Putative nucleoside diphosphate kinase (NME2P1), Homo sapiens [O60361]

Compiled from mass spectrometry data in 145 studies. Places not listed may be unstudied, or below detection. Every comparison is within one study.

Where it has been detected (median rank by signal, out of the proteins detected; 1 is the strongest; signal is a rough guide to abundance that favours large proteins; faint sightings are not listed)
aortic smooth muscle cells	#45 of 5300 (1 study)
SK-MEL-2 cells	#82 of 6600 (1 study)
LPS141 cells	#91 of 6600 (1 study)
Caki-1 cells	#78 of 2200 (1 study)
NCI-H2030 cells	#150 of 6200 (1 study)
ACH-3P cells	#110 of 2600 (1 study)
differentiated neural progenitor cells	#190 of 5900 (1 study)
endometrium	#160 of 4000 (1 study)
Flp-In T-REx 293 cells	#280 of 8300 (1 study)
A375R cells	#250 of 5600 (1 study)
C-33 A cells	#140 of 1400 (1 study)
SiHa cells	#160 of 1400 (1 study)
tonsil	#220 of 2200 (1 study)
semen	#220 of 1800 (1 study)
thyroid	#260 of 2200 (1 study)
appendix	#260 of 2000 (1 study)
type 2 skeletal muscle fibers	#270 of 1900 (1 study)
pancreatic cancer cell lines	#380 of 3500 (1 study)
MCF7-TR cells	#390 of 3100 (1 study)
pancreatic β-like cell spheroids	#340 of 2400 (1 study)
parietal cortex	#450 of 3700 (1 study)
type 1 skeletal muscle fibers	#320 of 1900 (1 study)
VL-17A cells	#600 of 6100 (1 study)
KM12C cells	#640 of 6800 (1 study)
MD55A3 cells	#690 of 7700 (1 study)
carotid artery	#400 of 2200 (1 study)
adrenal gland	#520 of 3600 (1 study)
temporal lobe	#540 of 3800 (1 study)
ovary	#450 of 2300 (1 study)
urinary bladder	#540 of 3100 (2 studies, 370 to 700)
KM12SM cells	#800 of 6700 (1 study)
HCC827 cells	#320 of 960 (1 study)
naive pluripotent stem cells	#680 of 4300 (1 study)
THP-1 macrophages	#730 of 4800 (3 studies, 300 to 3300)
OCI cells	#570 of 2900 (1 study)
medulla oblongata	#590 of 2900 (1 study)
neuroblastoma cells	#450 of 1600 (1 study)
skin mast cells	#610 of 2900 (1 study)
bile duct	#780 of 4600 (1 study)
mitral valve	#320 of 780 (1 study)
K562 cells	#980 of 7100 (7 studies, 140 to 5200)
sural nerve	#370 of 920 (1 study)
451Lu cells	#780 of 4000 (1 study)
occipital cortex	#770 of 3800 (1 study)
tubulointerstitium	#460 of 1300 (1 study)
articular cartilage	#320 of 630 (1 study)
adipose tissue mast cells	#700 of 3000 (1 study)
dermis	#410 of 810 (1 study)
medulloblastoma	#1200 of 7200 (1 study)
placenta	#790 of 2500 (1 study)
dermal microvascular endothelial cells	#1300 of 6500 (1 study)
seminal vesicle	#730 of 1800 (1 study)
umbilical vein endothelial cells	#1400 of 5600 (2 studies, 250 to 2500)
mammary xenograft tumor (Homo sapiens with Mus musculus)	#1600 of 8100 (1 study)
chorionic villi	#540 of 770 (1 study)
iPSC-derived neural stem cells (Homo sapiens with Zika virus)	#770 of 1500 (1 study)
iPSC-derived neural stem cells	#780 of 1500 (1 study)
iPSC-derived neural stem cells (Homo sapiens with Dengue virus)	#780 of 1500 (1 study)
liver metastasis	#1700 of 7000 (1 study)
anus	#1100 of 2600 (1 study)
LNCaP cells	#1600 of 5000 (2 studies, 1300 to 1900)
ventricular zone	#1200 of 2600 (1 study)
liver microtissues	#850 of 1300 (1 study)
glioma stem cells	#2100 of 7000 (1 study)
trophoblast stem cells	#1600 of 4400 (1 study)
HAP1 cells	#2100 of 6700 (4 studies, 140 to 3200)
myotubes	#1800 of 4800 (1 study)
T47D cells	#1900 of 5200 (2 studies, 1300 to 2400)
WI-38 cells	#1300 of 2500 (1 study)
iPSC-derived microglia	#1800 of 5000 (2 studies, 540 to 3100)
brain	#1700 of 4300 (2 studies, 430 to 3000)
22Rv1 cells	#2100 of 6300 (2 studies, 1000 to 3100)
PANC-1 cells	#1600 of 3400 (2 studies, 140 to 3000)
HD-MB03 cells	#1800 of 4300 (2 studies, 95 to 3500)
Jurkat cells	#2000 of 5000 (6 studies, 150 to 4200)
cortical plate	#1400 of 2600 (1 study)
colon cancer cells	#2300 of 6100 (1 study)
HPNE cells	#1500 of 2600 (2 studies, 140 to 2900)
blood platelets	#1300 of 1900 (1 study)
MCF10A cells	#2500 of 7200 (5 studies, 490 to 4400)
HEK293T cells	#2500 of 7100 (9 studies, middle half 230 to 3400)
PC-3 and PC-3M cells	#1600 of 2600 (1 study)
blood neutrophils	#2000 of 4300 (3 studies, 360 to 2300)
A549 cells	#2800 of 7800 (6 studies, 90 to 4500)
A549 cells (Homo sapiens with Influenza A virus)	#3000 of 8800 (2 studies, 81 to 5900)
Burkitt lymphoma tumor	#2300 of 4900 (1 study)
BT-549 cells	#2800 of 7000 (1 study)
BxPC-3 cells	#2000 of 3400 (1 study)
nasal mucosa	#2200 of 4000 (1 study)
A375 cells	#2700 of 6100 (5 studies, 240 to 3800)
MCF7 and T47D cells	#3000 of 7400 (1 study)
SeAx cells	#2100 of 3500 (1 study)
kidney organoids	#2400 of 4200 (1 study)
HaCaT cells	#3100 of 6800 (2 studies, 780 to 5300)
NT2 cells	#2900 of 6100 (2 studies, 1300 to 4500)
NLF cells	#2200 of 3600 (1 study)
HepG2 cells	#3500 of 8200 (5 studies, 100 to 4900)
293T cells	#3500 of 7600 (1 study)
293T cells (Homo sapiens with Severe acute respiratory syndrome coronavirus 2)	#3600 of 7600 (1 study)
luminal progenitor cells	#3200 of 5800 (1 study)
tumor pericytes	#3100 of 5600 (1 study)
kidney tubular epithelial cells	#4200 of 9200 (1 study)
U2OS cells	#4000 of 7800 (4 studies, 2300 to 5500)
Huh7 cells (Homo sapiens with Severe acute respiratory syndrome coronavirus 2)	#4000 of 7600 (1 study)
A673 cells	#3700 of 6300 (1 study)
SH-SY5Y cells	#4300 of 8200 (4 studies, 1100 to 5900)
HUVEC	#4200 of 7900 (2 studies, 4100 to 4300)
MDA-MB-231 cells	#3900 of 6600 (3 studies, 2300 to 4000)
Ishikawa cells	#4000 of 6800 (1 study)
iPSC-derived astrocytes (Homo sapiens with JC polyomavirus)	#4200 of 7600 (1 study)
SUM159PT cells	#4100 of 7200 (1 study)
hTERT RPE-1 cells	#4100 of 7100 (1 study)
N/TERT-1 keratinocytes	#4300 of 6900 (1 study)
HT-1080 cells	#5100 of 8200 (1 study)
ARPE-19 cells	#5300 of 8300 (1 study)

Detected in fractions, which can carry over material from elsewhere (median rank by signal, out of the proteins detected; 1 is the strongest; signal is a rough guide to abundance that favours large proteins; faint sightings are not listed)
IMR-90 cells, soluble fraction	#620 of 7100 (1 study)

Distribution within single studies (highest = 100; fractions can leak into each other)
SK-MEL-1 cells 100, SK-MEL-3 cells 94, SH-4 cells 78, G-361 cells 77, down to RPMI-7951 cells 32
SK-N-AS cells 100, HEK293T cells 67, CAL-33 cells 45, Jurkat cells 31
SH-SY5Y cells 100, NLF cells 52, NBL-S cells 46

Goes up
human ASC/TERT1 adipose-derived mesenchymal stem cells carrying an empty vector | osteogenic induction for 14 days vs growth medium (day 0), mock control cells | 9.7x (n=3)
proliferative early-passage human IMR90 lung fibroblasts | Inflachromene (5 days) vs untreated | 1.8x (n=3)
human LNCaP prostate cancer cells vs human RWPE-1 benign prostate epithelial cells | LNCaP prostate cancer cells vs benign RWPE-1 cells, both in MEM | 1.8x (n=3)
human MIA PaCa-2 pancreatic cancer cells | JPH203 plus MK-2206 vs JPH203 alone | 1.7x (n=3)
human PC3 prostate cancer cells vs human RWPE-1 benign prostate epithelial cells | PC3 prostate cancer cells vs benign RWPE-1 cells, both in MEM | 2x (n=3)
human RWPE-1 benign prostate epithelial cells | KSFM vs MEM culture medium in RWPE-1 cells | 1.5x (n=3)
human SH-SY5Y neuroblastoma cells | heterozygous USP7 knockout vs wild type, undifferentiated | 1.9x (n=3)

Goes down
migrasomes purified from human 786-O renal carcinoma cells | ITM2B knockdown vs control | 2.2x (n=3)
adipocytes differentiated in culture from stromal vascular fraction cells of human subcutaneous adipose tissue | rosiglitazone vs solvent control | 1.6x (n=7)
human HCCLM3 hepatocellular carcinoma cells | TGFB1 (10 ng/mL, 48 h) vs untreated | 1.5x (n=3)
human HEK293T cells | MG132 vs DMSO in complete medium | 1.7x (n=4)
human Huh7 hepatoma cells | MERS-CoV infection (24 h) vs mock | 1.5x (n=3)
NP-40-soluble fraction of human IMR90 lung fibroblasts | replicative senescent vs proliferative, both ATP-supplemented | 1.6x (n=4)
H9 human embryonic stem cells differentiating into induced neurons by NGN2 induction | day 2 vs day 0 of neuronal differentiation | 1.4x (n=2)
H9 human embryonic stem cells differentiating into induced neurons by NGN2 induction | day 4 vs day 0 of neuronal differentiation | 1.7x (n=2)
H9 human embryonic stem cells differentiating into induced neurons by NGN2 induction | day 6 vs day 0 of neuronal differentiation | 2x (n=2)
H9 human embryonic stem cells differentiating into induced neurons by NGN2 induction | day 8 vs day 0 of neuronal differentiation | 2.1x (n=2); this study has 2 more such comparisons
human iPSC-derived microglia-like cells | 1000 nM PTN vs untreated | 1.8x (n=4)
human MIA PaCa-2 pancreatic cancer cells | JPH203 vs untreated | 1.3x (n=3)
in vitro differentiated human SGBS adipocytes | 10 µM TBBPS vs DMSO (8 days) | 1.6x (n=4)

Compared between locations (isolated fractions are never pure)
Homo sapiens | primary adipocytes vs stromal vascular fraction | 3x higher (n=7)

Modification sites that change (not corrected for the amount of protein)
S105 phosphorylation (O60361): human U251 glioblastoma cells | 10 µM L41 (72 h) vs untreated | 1.7x higher (n=4)